Title: LTB5

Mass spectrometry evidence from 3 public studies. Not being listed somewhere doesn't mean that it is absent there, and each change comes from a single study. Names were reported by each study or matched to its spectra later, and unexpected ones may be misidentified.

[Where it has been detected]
bronchoalveolar lavage fluid (Macaca mulatta): 1 study
adipose tissue (Ovis aries): 1 study
pulmonary artery (Ovis aries): 1 study
uterine artery (Ovis aries): 1 study
blood plasma (Rattus norvegicus): 1 study

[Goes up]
blood plasma of male F344 Pirc rats; EPA-FFA vs control diet: 18× (n=7)
blood plasma of male F344 Pirc rats; low-dose TP-252 vs control diet: 18× (n=7)
blood plasma of male F344 Pirc rats; high-dose TP-252 vs control diet: 26× (n=7)
blood plasma of male F344 Pirc rats; high-dose TP-252 plus naproxen vs control diet: 25× (n=7)
tumor-adjacent normal colon of male F344 Pirc rats; high-dose TP-252 vs control diet: 3.9× (n=7)